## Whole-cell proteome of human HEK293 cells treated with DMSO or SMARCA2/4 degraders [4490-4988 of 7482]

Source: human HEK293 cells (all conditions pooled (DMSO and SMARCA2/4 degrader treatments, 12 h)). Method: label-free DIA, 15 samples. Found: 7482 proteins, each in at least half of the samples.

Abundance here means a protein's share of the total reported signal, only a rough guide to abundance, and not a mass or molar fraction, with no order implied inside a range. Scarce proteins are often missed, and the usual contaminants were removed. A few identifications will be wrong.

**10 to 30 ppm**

| gene | protein |
| --- | --- |
| AACS | Acetoacetyl-CoA synthetase |
| AAK1 | AP2-associated protein kinase 1 |
| ABCC10 | ATP-binding cassette sub-family C member 10 |
| ABCD1 | ATP-binding cassette sub-family D member 1 |
| ABHD17B | Alpha/beta hydrolase domain-containing protein 17B |
| ACTR6 | Actin-related protein 6 |
| AGAP3 | Arf-GAP with GTPase, ANK repeat and PH domain-containing protein 3 |
| AGO2 | Protein argonaute-2 |
| AHCYL2 | Adenosylhomocysteinase 3 |
| AKAP5 | A-kinase anchor protein 5 |
| ALG12 | Dol-P-Man:Man(7)GlcNAc(2)-PP-Dol alpha-1,6-mannosyltransferase |
| AMOT | Angiomotin |
| ANKRD28 | Serine/threonine-protein phosphatase 6 regulatory ankyrin repeat subunit A |
| AP1S1 | AP-1 complex subunit sigma-1A |
| AP3S2 | AP-3 complex subunit sigma-2 |
| APAF1 | Apoptotic protease-activating factor 1 |
| APOBEC3C | DNA dC->dU-editing enzyme APOBEC-3C |
| ARHGEF12 | Rho guanine nucleotide exchange factor 12 |
| ARHGEF7 | Rho guanine nucleotide exchange factor 7 |
| ARID3A | AT-rich interactive domain-containing protein 3A |
| ATF7IP | Activating transcription factor 7-interacting protein 1 |
| ATG3 | Ubiquitin-like-conjugating enzyme ATG3 |
| ATP9A | Probable phospholipid-transporting ATPase IIA |
| BARD1 | BRCA1-associated RING domain protein 1 |
| BBX | HMG box transcription factor BBX |
| BCL10 | B-cell lymphoma/leukemia 10 |
| BCOR | BCL-6 corepressor |
| BDH2 | Dehydrogenase/reductase SDR family member 6 |
| BROX | BRO1 domain-containing protein BROX |
| BSCL2 | Seipin |
| C18orf32 | UPF0729 protein C18orf32 |
| C1orf159 | Uncharacterized protein C1orf159 |
| C6orf47 | Uncharacterized protein C6orf47 |
| C8orf82 | UPF0598 protein C8orf82 |
| CA8 | Carbonic anhydrase-related protein |
| CALCOCO2 | Calcium-binding and coiled-coil domain-containing protein 2 |
| CAMK1 | Calcium/calmodulin-dependent protein kinase type 1 |
| CAMSAP3 | Calmodulin-regulated spectrin-associated protein 3 |
| CARD19 | Caspase recruitment domain-containing protein 19 |
| CARMIL1 | F-actin-uncapping protein LRRC16A |
| CASP7 | Caspase-7 |
| CBX4 | E3 SUMO-protein ligase CBX4 |
| CCDC33 | Coiled-coil domain-containing protein 33 |
| CCDC71L | Coiled-coil domain-containing protein 71L |
| CCDC93 | Coiled-coil domain-containing protein 93 |
| CCNA2 | Cyclin-A2 |
| CCNC | Cyclin-C |
| CCZ1B/CCZ1 | Vacuolar fusion protein CCZ1 homolog B |
| CDC34 | Ubiquitin-conjugating enzyme E2 R1 |
| CDC42EP1 | Cdc42 effector protein 1 |
| CDCA2 | Cell division cycle-associated protein 2 |
| CDCA3 | Cell division cycle-associated protein 3 |
| CDK8 | Cyclin-dependent kinase 8 |
| CDYL | Chromodomain Y-like protein |
| CEBPZOS | Protein CEBPZOS |
| CENPU | Centromere protein U |
| CHD1L | Chromodomain-helicase-DNA-binding protein 1-like |
| CHD8 | Chromodomain-helicase-DNA-binding protein 8 |
| CHMP5 | Charged multivesicular body protein 5 |
| CHPF2 | Chondroitin sulfate glucuronyltransferase |
| CHSY1 | Chondroitin sulfate synthase 1 |
| CHUK | Inhibitor of nuclear factor kappa-B kinase subunit alpha |
| CIC | Protein capicua homolog |
| CISD3 | CDGSH iron-sulfur domain-containing protein 3, mitochondrial |
| CKM | Creatine kinase M-type |
| CLDND1 | Claudin domain-containing protein 1 |
| CLK3 | Dual specificity protein kinase CLK3 |
| CLN3 | Battenin |
| CLSPN | Claspin |
| CLSTN1 | Calsyntenin-1 |
| COCH | Cochlin |
| COG4 | Conserved oligomeric Golgi complex subunit 4 |
| COG6 | Conserved oligomeric Golgi complex subunit 6 |
| COG7 | Conserved oligomeric Golgi complex subunit 7 |
| COG8 | Conserved oligomeric Golgi complex subunit 8 |
| COMMD1 | COMM domain-containing protein 1 |
| COMMD2 | COMM domain-containing protein 2 |
| COPRS | Coordinator of PRMT5 and differentiation stimulator |
| COQ4 | Ubiquinone biosynthesis protein COQ4 homolog, mitochondrial |
| COX16 | Cytochrome c oxidase assembly protein COX16 homolog, mitochondrial |
| CPE | Carboxypeptidase E |
| CPPED1 | Serine/threonine-protein phosphatase CPPED1 |
| CRELD1 | Protein disulfide isomerase CRELD1 |
| CUL4A | Cullin-4A |
| CUL7 | Cullin-7 |
| CWC27 | Spliceosome-associated protein CWC27 homolog |
| CXXC1 | CXXC-type zinc finger protein 1 |
| CYBRD1 | Plasma membrane ascorbate-dependent reductase CYBRD1 |
| CYP2S1 | Cytochrome P450 2S1 |
| CYP7B1 | Cytochrome P450 7B1 |
| CYTH1 | Cytohesin-1 |
| DCAF6 | DDB1- and CUL4-associated factor 6 |
| DCPS | m7GpppX diphosphatase |
| DDX19A | ATP-dependent RNA helicase DDX19A |
| DENND11 | DENN domain-containing protein 11 |
| DERA | Deoxyribose-phosphate aldolase |
| DHRSX | Polyprenol dehydrogenase |
| DHX35 | Probable ATP-dependent RNA helicase DHX35 |
| DIAPH3 | Protein diaphanous homolog 3 |
| DICER1 | Endoribonuclease Dicer |
| DIPK1A | Divergent protein kinase domain 1A |
| DIPK2A | Divergent protein kinase domain 2A |
| DLG3 | Disks large homolog 3 |
| DNAJB4 | DnaJ homolog subfamily B member 4 |
| DNTTIP1 | Deoxynucleotidyltransferase terminal-interacting protein 1 |
| DSE | Dermatan-sulfate epimerase |
| DUS3L | tRNA-dihydrouridine(47) synthase [NAD(P)(+)]-like |
| DYRK1A | Dual specificity tyrosine-phosphorylation-regulated kinase 1A |
| ECT2 | Protein ECT2 |
| EEFSEC | Selenocysteine-specific elongation factor |
| EIPR1 | EARP and GARP complex-interacting protein 1 |
| EMSY | BRCA2-interacting transcriptional repressor EMSY |
| ENOPH1 | Enolase-phosphatase E1 |
| ENSEMBL:ENSBTAP00000037665 |  |
| EPN2 | Epsin-2 |
| EPS8 | Epidermal growth factor receptor kinase substrate 8 |
| ERCC1 | DNA excision repair protein ERCC-1 |
| ESS2 | Splicing factor ESS-2 homolog |
| EXOC6 | Exocyst complex component 6 |
| EXTL2 | Exostosin-like 2 |
| F10 | Coagulation factor X |
| FAAH | Fatty-acid amide hydrolase 1 |
| FADD | FAS-associated death domain protein |
| FAM111B | Serine protease FAM111B |
| FAM174A | Membrane protein FAM174A |
| FAM234B | Protein FAM234B |
| FAR2 | Fatty acyl-CoA reductase 2 |
| FBLIM1 | Filamin-binding LIM protein 1 |
| FBRS | Probable fibrosin-1 |
| FBXO11 | F-box only protein 11 |
| FBXO22 | F-box only protein 22 |
| FCHO2 | F-BAR domain only protein 2 |
| FHIP2A | FHF complex subunit HOOK interacting protein 2A |
| FHL3 | Four and a half LIM domains protein 3 |
| FKBP7 | Peptidyl-prolyl cis-trans isomerase FKBP7 |
| FLYWCH1 | FLYWCH-type zinc finger-containing protein 1 |
| FNBP1L | Formin-binding protein 1-like |
| FOCAD | Focadhesin |
| FOXC1 | Forkhead box protein C1 |
| FSAF1 | 40S small subunit processome assembly factor 1 |
| FSD1 | Fibronectin type III and SPRY domain-containing protein 1 |
| FSTL1 | Follistatin-related protein 1 |
| FZD2 | Frizzled-2 |
| GAK | Cyclin-G-associated kinase |
| GCAT | 2-amino-3-ketobutyrate coenzyme A ligase, mitochondrial |
| GCFC2 | Intron Large complex component GCFC2 |
| GDAP1 | Ganglioside-induced differentiation-associated protein 1 |
| GGA1 | ADP-ribosylation factor-binding protein GGA1 |
| GGPS1 | Geranylgeranyl pyrophosphate synthase |
| GID8 | Glucose-induced degradation protein 8 homolog |
| GINS2 | DNA replication complex GINS protein PSF2 |
| GMPR2 | GMP reductase 2 |
| GNB1L | Guanine nucleotide-binding protein subunit beta-like protein 1 |
| GNE | Bifunctional UDP-N-acetylglucosamine 2-epimerase/N-acetylmannosamine kinase |
| GNPNAT1 | Glucosamine 6-phosphate N-acetyltransferase |
| GPAT4 | Glycerol-3-phosphate acyltransferase 4 |
| GPN1 | GPN-loop GTPase 1 |
| GPRC5C | G-protein coupled receptor family C group 5 member C |
| GRK6 | G protein-coupled receptor kinase 6 |
| GSK3B | Glycogen synthase kinase-3 beta |
| GSTZ1 | Maleylacetoacetate isomerase |
| GTF2H4 | General transcription factor IIH subunit 4 |
| GYS1 | Glycogen [starch] synthase, muscle |
| H6PD | GDH/6PGL endoplasmic bifunctional protein |
| HAUS4 | HAUS augmin-like complex subunit 4 |
| HAUS5 | HAUS augmin-like complex subunit 5 |
| HAUS8 | HAUS augmin-like complex subunit 8 |
| HDHD2 | Haloacid dehalogenase-like hydrolase domain-containing protein 2 |
| HEATR5B | HEAT repeat-containing protein 5B |
| HECTD3 | E3 ubiquitin-protein ligase HECTD3 |
| HELZ | Probable helicase with zinc finger domain |
| HGSNAT | Heparan-alpha-glucosaminide N-acetyltransferase |
| HIF1AN | Hypoxia-inducible factor 1-alpha inhibitor |
| HIRIP3 | HIRA-interacting protein 3 |
| HLTF | Helicase-like transcription factor |
| HMGN4 | High mobility group nucleosome-binding domain-containing protein 4 |
| HMGN5 | High mobility group nucleosome-binding domain-containing protein 5 |
| HOXA10 | Homeobox protein Hox-A10 |
| HOXB9 | Homeobox protein Hox-B9 |
| HSP90AB2P | Putative heat shock protein HSP 90-beta 2 |
| HTT | Huntingtin |
| IFIT5 | Interferon-induced protein with tetratricopeptide repeats 5 |
| IL1RAP | Interleukin-1 receptor accessory protein |
| ING4 | Inhibitor of growth protein 4 |
| ING5 | Inhibitor of growth protein 5 |
| INTS14 | Integrator complex subunit 14 |
| IQGAP2 | Ras GTPase-activating-like protein IQGAP2 |
| IRF3 | Interferon regulatory factor 3 |
| ISG20L2 | Interferon-stimulated 20 kDa exonuclease-like 2 |
| ITCH | E3 ubiquitin-protein ligase Itchy homolog |
| ITFG1 | T-cell immunomodulatory protein |
| ITPR1 | Inositol 1,4,5-trisphosphate-gated calcium channel ITPR1 |
| KCTD10 | BTB/POZ domain-containing adapter for CUL3-mediated RhoA degradation protein 3 |
| KCTD15 | BTB/POZ domain-containing protein KCTD15 |
| KCTD5 | BTB/POZ domain-containing protein KCTD5 |
| KDM2B | Lysine-specific demethylase 2B |
| KDM3B | Lysine-specific demethylase 3B |
| KIAA1143 | Uncharacterized protein KIAA1143 |
| KIF5C | Kinesin heavy chain isoform 5C |
| KMT2D | Histone-lysine N-methyltransferase 2D |
| KNTC1 | Kinetochore-associated protein 1 |
| KXD1 | KxDL motif-containing protein 1 |
| L3MBTL2 | Lethal(3)malignant brain tumor-like protein 2 |
| LAMB2 | Laminin subunit beta-2 |
| LDAH | Lipid droplet-associated hydrolase |
| LIG4 | DNA ligase 4 |
| LIPT2 | Octanoyl-[acyl-carrier-protein]:protein N-octanoyltransferase LIPT2, mitochondrial |
| LPP | Lipoma-preferred partner |
| LRCH3 | DISP complex protein LRCH3 |
| LRCH4 | Leucine-rich repeat and calponin homology domain-containing protein 4 |
| LRIF1 | Ligand-dependent nuclear receptor-interacting factor 1 |
| LRRC41 | Leucine-rich repeat-containing protein 41 |
| LRRC57 | Leucine-rich repeat-containing protein 57 |
| LRRC7 | Leucine-rich repeat-containing protein 7 |
| LSM1 | U6 snRNA-associated Sm-like protein LSm1 |
| LSM14B | Protein LSM14 homolog B |
| LYRM4 | LYR motif-containing protein 4 |
| MAD2L2 | Mitotic spindle assembly checkpoint protein MAD2B |
| MAFG | Transcription factor MafG |
| MAK16 | Protein MAK16 homolog |
| MALT1 | Mucosa-associated lymphoid tissue lymphoma translocation protein 1 |
| MAN2A2 | Alpha-mannosidase 2x |
| MAN2B2 | Epididymis-specific alpha-mannosidase |
| MAP4K5 | Mitogen-activated protein kinase kinase kinase kinase 5 |
| MAP7D3 | MAP7 domain-containing protein 3 |
| MARCHF6 | E3 ubiquitin-protein ligase MARCHF6 |
| MBOAT2 | Membrane-bound glycerophospholipid O-acyltransferase 2 |
| MCM3AP | Germinal-center associated nuclear protein |
| MED12 | Mediator of RNA polymerase II transcription subunit 12 |
| MED22 | Mediator of RNA polymerase II transcription subunit 22 |
| MED30 | Mediator of RNA polymerase II transcription subunit 30 |
| MEMO1 | Protein MEMO1 |
| METTL1 | tRNA (guanine-N(7)-)-methyltransferase |
| METTL13 | eEF1A lysine and N-terminal methyltransferase |
| METTL15 | 12S rRNA N(4)-cytidine methyltransferase METTL15 |
| METTL16 | RNA N(6)-adenosine-methyltransferase METTL16 |
| METTL17 | Ribosome assembly protein METTL17, mitochondrial |
| MEX3C | RNA-binding E3 ubiquitin-protein ligase MEX3C |
| MFSD5 | Molybdate-anion transporter |
| MFSD6 | Major facilitator superfamily domain-containing protein 6 |
| MGARP | Protein MGARP |
| MGAT5 | Alpha-1,6-mannosylglycoprotein 6-beta-N-acetylglucosaminyltransferase A |
| MICAL1 | [F-actin]-monooxygenase MICAL1 |
| MICAL3 | [F-actin]-monooxygenase MICAL3 |
| MICOS10 | MICOS complex subunit MIC10 |
| MLLT1 | Protein ENL |
| MORC3 | MORC family CW-type zinc finger protein 3 |
| MPHOSPH10 | U3 small nucleolar ribonucleoprotein protein MPP10 |
| MPI | Mannose-6-phosphate isomerase |
| MRI1 | Methylthioribose-1-phosphate isomerase |
| MRM1 | rRNA methyltransferase 1, mitochondrial |
| MRPL51 | Large ribosomal subunit protein mL51 |
| MSL1 | Male-specific lethal 1 homolog |
| MTERF4 | Transcription termination factor 4, mitochondrial |
| MTFR2 | Mitochondrial fission regulator 2 |
| MTHFR | Methylenetetrahydrofolate reductase (NADPH) |
| MVB12A | Multivesicular body subunit 12A |
| MVD | Diphosphomevalonate decarboxylase |
| MYL6B | Myosin light chain 6B |
| MYO5A | Unconventional myosin-Va |
| MYO9B | Unconventional myosin-IXb |
| NAA16 | N-alpha-acetyltransferase 16, NatA auxiliary subunit |
| NAA20 | N-alpha-acetyltransferase 20 |
| NAPRT | Nicotinate phosphoribosyltransferase |
| NCBP2AS2 | Protein NCBP2AS2 |
| NCOR1 | Nuclear receptor corepressor 1 |
| NCS1 | Neuronal calcium sensor 1 |
| NDUFAF5 | Arginine-hydroxylase NDUFAF5, mitochondrial |
| NEK7 | Serine/threonine-protein kinase Nek7 |
| NEO1 | Neogenin |
| NF2 | Merlin |
| NKX2-4 | Homeobox protein Nkx-2.4 |
| NLRX1 | NLR family member X1 |
| NMD3 | 60S ribosomal export protein NMD3 |
| NOPCHAP1 | NOP protein chaperone 1 |
| NPAT | Protein NPAT |
| NRDE2 | Nuclear exosome regulator NRDE2 |
| NSD2 | Histone-lysine N-methyltransferase NSD2 |
| NT5C2 | Cytosolic purine 5'-nucleotidase |
| NUDCD3 | NudC domain-containing protein 3 |
| NUDT11 | Diphosphoinositol polyphosphate phosphohydrolase 3-beta |
| OGFR | Opioid growth factor receptor |
| ORC1 | Origin recognition complex subunit 1 |
| ORMDL3 | ORM1-like protein 3 |
| OSBPL10 | Oxysterol-binding protein-related protein 10 |
| OSBPL1A | Oxysterol-binding protein-related protein 1 |
| OTUD4 | OTU domain-containing protein 4 |
| OTULIN | Ubiquitin thioesterase otulin |
| OXNAD1 | Oxidoreductase NAD-binding domain-containing protein 1 |
| P4HTM | Transmembrane prolyl 4-hydroxylase |
| PAK1 | Serine/threonine-protein kinase PAK 1 |
| PANK4 | 4'-phosphopantetheine phosphatase |
| PARP2 | Poly [ADP-ribose] polymerase 2 |
| PCBD2 | Pterin-4-alpha-carbinolamine dehydratase 2 |
| PCF11 | Pre-mRNA cleavage complex 2 protein Pcf11 |
| PCGF6 | Polycomb group RING finger protein 6 |
| PCLAF | PCNA-associated factor |
| PCNT | Pericentrin |
| PDCD2 | Programmed cell death protein 2 |
| PDE6D | Retinal rod rhodopsin-sensitive cGMP 3',5'-cyclic phosphodiesterase subunit delta |
| PDLIM3 | PDZ and LIM domain protein 3 |
| PDPK1 | 3-phosphoinositide-dependent protein kinase 1 |
| PDSS1 | All trans-polyprenyl-diphosphate synthase PDSS1 |
| PDZD11 | PDZ domain-containing protein 11 |
| PEX10 | Peroxisome biogenesis factor 10 |
| PEX26 | Peroxisome assembly protein 26 |
| PEX5 | Peroxisomal targeting signal 1 receptor |
| PHF8 | Histone lysine demethylase PHF8 |
| PHPT1 | 14 kDa phosphohistidine phosphatase |
| PHYH | Phytanoyl-CoA dioxygenase, peroxisomal |
| PI4K2B | Phosphatidylinositol 4-kinase type 2-beta |
| PIEZO1 | Piezo-type mechanosensitive ion channel component 1 |
| PIGA | Phosphatidylinositol N-acetylglucosaminyltransferase subunit A |
| PIK3R4 | Phosphoinositide 3-kinase regulatory subunit 4 |
| PINX1 | PIN2/TERF1-interacting telomerase inhibitor 1 |
| PKMYT1 | Membrane-associated tyrosine- and threonine-specific cdc2-inhibitory kinase |
| PKN1 | Serine/threonine-protein kinase N1 |
| PLA2G15 | Lysosomal phospholipase A and acyltransferase |
| PLCG1 | 1-phosphatidylinositol 4,5-bisphosphate phosphodiesterase gamma-1 |
| PLEKHA5 | Pleckstrin homology domain-containing family A member 5 |
| PLEKHM2 | Pleckstrin homology domain-containing family M member 2 |
| PLXNA3 | Plexin-A3 |
| PMF1 | Polyamine-modulated factor 1 |
| PMVK | Phosphomevalonate kinase |
| PNMA2 | Paraneoplastic antigen Ma2 |
| PNPO | Pyridoxine-5'-phosphate oxidase |
| POLD2 | DNA polymerase delta subunit 2 |
| POLR3E | DNA-directed RNA polymerase III subunit RPC5 |
| POLR3F | DNA-directed RNA polymerase III subunit RPC6 |
| POMGNT1 | Protein O-linked-mannose beta-1,2-N-acetylglucosaminyltransferase 1 |
| POMT2 | Protein O-mannosyl-transferase 2 |
| PPCS | Phosphopantothenate--cysteine ligase |
| PPFIA1 | Liprin-alpha-1 |
| PPIL2 | RING-type E3 ubiquitin-protein ligase PPIL2 |
| PPL | Periplakin |
| PPM1A | Protein phosphatase 1A |
| PPM1B | Protein phosphatase 1B |
| PPM1F | Protein phosphatase 1F |
| PPP1R2 | Protein phosphatase inhibitor 2 |
| PPP2CB | Serine/threonine-protein phosphatase 2A catalytic subunit beta isoform |
| PPP2R1B | Serine/threonine-protein phosphatase 2A 65 kDa regulatory subunit A beta isoform |
| PPP2R5E | Serine/threonine-protein phosphatase 2A 56 kDa regulatory subunit epsilon isoform |
| PRKAA2 | 5'-AMP-activated protein kinase catalytic subunit alpha-2 |
| PRPF18 | Pre-mRNA-splicing factor 18 |
| PRPF38B | Pre-mRNA-splicing factor 38B |
| PRR12 | Proline-rich protein 12 |
| PRR3 | Proline-rich protein 3 |
| PTPN23 | Tyrosine-protein phosphatase non-receptor type 23 |
| PTPRK | Receptor-type tyrosine-protein phosphatase kappa |
| QSOX1 | Sulfhydryl oxidase 1 |
| RAB3A | Ras-related protein Rab-3A |
| RABGGTA | Geranylgeranyl transferase type-2 subunit alpha |
| RABGGTB | Geranylgeranyl transferase type-2 subunit beta |
| RAI1 | Retinoic acid-induced protein 1 |
| RBBP9 | Serine hydrolase RBBP9 |
| RECQL5 | ATP-dependent DNA helicase Q5 |
| RELL1 | RELT-like protein 1 |
| RHOBTB3 | Rho-related BTB domain-containing protein 3 |
| RINT1 | RAD50-interacting protein 1 |
| RIOK1 | Serine/threonine-protein kinase RIO1 |
| RNASEH2C | Ribonuclease H2 subunit C |
| RNF11 | RING finger protein 11 |
| RNF149 | E3 ubiquitin-protein ligase RNF149 |
| RNF181 | E3 ubiquitin-protein ligase RNF181 |
| RNF214 | RING finger protein 214 |
| RNPC3 | RNA-binding region-containing protein 3 |
| ROCK1 | Rho-associated protein kinase 1 |
| RP9 | Retinitis pigmentosa 9 protein |
| RPF1 | Ribosome production factor 1 |
| RPS6KB1 | Ribosomal protein S6 kinase beta-1 |
| RPTOR | Regulatory-associated protein of mTOR |
| RSPRY1 | RING finger and SPRY domain-containing protein 1 |
| RSRC1 | Serine/Arginine-related protein 53 |
| RSRC2 | Arginine/serine-rich coiled-coil protein 2 |
| RUNX1 | Runt-related transcription factor 1 |
| SAAL1 | Protein SAAL1 |
| SCAP | Sterol regulatory element-binding protein cleavage-activating protein |
| SCARF2 | Scavenger receptor class F member 2 |
| SDC2 | Syndecan-2 |
| SDHAF1 | Succinate dehydrogenase assembly factor 1, mitochondrial |
| SDK1 | Protein sidekick-1 |
| SEC22A | Vesicle-trafficking protein SEC22a |
| SELENOK | Selenoprotein K |
| SETDB1 | Histone-lysine N-methyltransferase SETDB1 |
| SGO2 | Shugoshin 2 |
| SHROOM2 | Protein Shroom2 |
| SLC25A16 | Solute carrier family 25 member 16 |
| SLC25A30 | Kidney mitochondrial carrier protein 1 |
| SLC25A31 | ADP/ATP translocase 4 |
| SLC25A46 | Mitochondrial outer membrane protein SLC25A46 |
| SLC31A1 | High affinity copper uptake protein 1 |
| SLC35A3 | UDP-N-acetylglucosamine transporter |
| SLC39A3 | Zinc transporter ZIP3 |
| SLC39A7 | Zinc transporter SLC39A7 |
| SLC41A3 | Solute carrier family 41 member 3 |
| SLC49A4 | Solute carrier family 49 member 4 |
| SLC5A3 | Sodium/myo-inositol cotransporter |
| SLIT2 | Slit homolog 2 protein |
| SMAP | Small acidic protein |
| SMC5 | Structural maintenance of chromosomes protein 5 |
| SMG9 | Nonsense-mediated mRNA decay factor SMG9 |
| SNAP47 | Synaptosomal-associated protein 47 |
| SNAPIN | SNARE-associated protein Snapin |
| SNF8 | Vacuolar-sorting protein SNF8 |
| SNUPN | Snurportin-1 |
| SNX1 | Sorting nexin-1 |
| SNX14 | Sorting nexin-14 |
| SNX19 | Sorting nexin-19 |
| SP1 | Transcription factor Sp1 |
| SP100 | Nuclear autoantigen Sp-100 |
| SPTBN4 | Spectrin beta chain, non-erythrocytic 4 |
| SRA1 | Steroid receptor RNA activator 1 |
| SRSF12 | Serine/arginine-rich splicing factor 12 |
| STX10 | Syntaxin-10 |
| SUOX | Sulfite oxidase, mitochondrial |
| SWAP70 | Switch-associated protein 70 |
| SYNGR3 | Synaptogyrin-3 |
| SYNJ1 | Synaptojanin-1 |
| SYNRG | Synergin gamma |
| TAB1 | TGF-beta-activated kinase 1 and MAP3K7-binding protein 1 |
| TAF12 | Transcription initiation factor TFIID subunit 12 |
| TAF4 | Transcription initiation factor TFIID subunit 4 |
| TAF6L | TAF6-like RNA polymerase II p300/CBP-associated factor-associated factor 65 kDa subunit 6L |
| TAOK2 | Serine/threonine-protein kinase TAO2 |
| TBC1D10A | TBC1 domain family member 10A |
| TBC1D5 | TBC1 domain family member 5 |
| TDRD7 | Tudor domain-containing protein 7 |
| TEFM | Transcription elongation factor, mitochondrial |
| THAP11 | THAP domain-containing protein 11 |
| THNSL1 | Threonine synthase-like 1 |
| THUMPD3 | tRNA (guanine(6)-N(2))-methyltransferase THUMP3 |
| TIGAR | Fructose-2,6-bisphosphatase TIGAR |
| TIMM8B | Mitochondrial import inner membrane translocase subunit Tim8 B |
| TM2D3 | TM2 domain-containing protein 3 |
| TMED3 | Transmembrane emp24 domain-containing protein 3 |
| TMEM168 | Transmembrane protein 168 |
| TMEM169 | Transmembrane protein 169 |
| TMEM237 | Transmembrane protein 237 |
| TMEM35B | Transmembrane protein 35B |
| TOP3A | DNA topoisomerase 3-alpha |
| TPRG1L | Tumor protein p63-regulated gene 1-like protein |
| TRAFD1 | TRAF-type zinc finger domain-containing protein 1 |
| TRAM2 | Translocating chain-associated membrane protein 2 |
| TRAPPC12 | Trafficking protein particle complex subunit 12 |
| TRAPPC2L | Trafficking protein particle complex subunit 2-like protein |
| TRAPPC8 | Trafficking protein particle complex subunit 8 |
| TRAPPC9 | Trafficking protein particle complex subunit 9 |
| TRIP4 | Activating signal cointegrator 1 |
| TRIP6 | Thyroid receptor-interacting protein 6 |
| TRMT11 | tRNA (guanine(10)-N(2))-methyltransferase TRMT11 |
| TRMT61B | tRNA (adenine(58)-N(1))-methyltransferase, mitochondrial |
| TSR2 | Pre-rRNA-processing protein TSR2 homolog |
| TTC4 | Tetratricopeptide repeat protein 4 |
| TTF1 | Transcription termination factor 1 |
| TTF2 | Transcription termination factor 2 |
| TUBGCP6 | Gamma-tubulin complex component 6 |
| TXNDC16 | Thioredoxin domain-containing protein 16 |
| UBA5 | Ubiquitin-like modifier-activating enzyme 5 |
| UBAC1 | Ubiquitin-associated domain-containing protein 1 |
| UBE2J2 | Ubiquitin-conjugating enzyme E2 J2 |
| UBL7 | Ubiquitin-like protein 7 |
| UBR1 | E3 ubiquitin-protein ligase UBR1 |
| UBR5 | E3 ubiquitin-protein ligase UBR5 |
| UBTD1 | Ubiquitin domain-containing protein 1 |
| UBXN6 | UBX domain-containing protein 6 |
| UCK2 | Uridine-cytidine kinase 2 |
| UGCG | Ceramide glucosyltransferase |
| UNG | Uracil-DNA glycosylase |
| URM1 | Ubiquitin-related modifier 1 |
| USP15 | Ubiquitin carboxyl-terminal hydrolase 15 |
| USP19 | Ubiquitin carboxyl-terminal hydrolase 19 |
| USP24 | Ubiquitin carboxyl-terminal hydrolase 24 |
| USP46 | Ubiquitin carboxyl-terminal hydrolase 46 |
| USP9Y | Ubiquitin carboxyl-terminal hydrolase 9Y |
| UTP11 | Probable U3 small nucleolar RNA-associated protein 11 |
| UTP6 | U3 small nucleolar RNA-associated protein 6 homolog |
| UXS1 | UDP-glucuronic acid decarboxylase 1 |
| VPS13C | Intermembrane lipid transfer protein VPS13C |
| VPS33B | Vacuolar protein sorting-associated protein 33B |
| VPS51 | Vacuolar protein sorting-associated protein 51 homolog |
| VPS52 | Vacuolar protein sorting-associated protein 52 homolog |
| WAC | WW domain-containing adapter protein with coiled-coil |
| WASH3P/WASH2P | Putative WAS protein family homolog 3 |
| WASHC5 | WASH complex subunit 5 |
| WDR45B | WD repeat domain phosphoinositide-interacting protein 3 |
| WDR55 | WD repeat-containing protein 55 |
| WDR81 | WD repeat-containing protein 81 |
| WDR83 | WD repeat domain-containing protein 83 |
| ZBTB33 | Transcriptional regulator Kaiso |
| ZC3HC1 | Zinc finger C3HC-type protein 1 |
| ZDHHC5 | Palmitoyltransferase ZDHHC5 |
| ZFAND6 | AN1-type zinc finger protein 6 |
| ZFC3H1 | Zinc finger C3H1 domain-containing protein |
| ZFYVE27 | Protrudin |
| ZNF512B | Zinc finger protein 512B |
| ZNF580 | Zinc finger protein 580 |
| ZNF771 | Zinc finger protein 771 |
| ZNF888 | Zinc finger protein 888 |
| ZNHIT2 | Zinc finger HIT domain-containing protein 2 |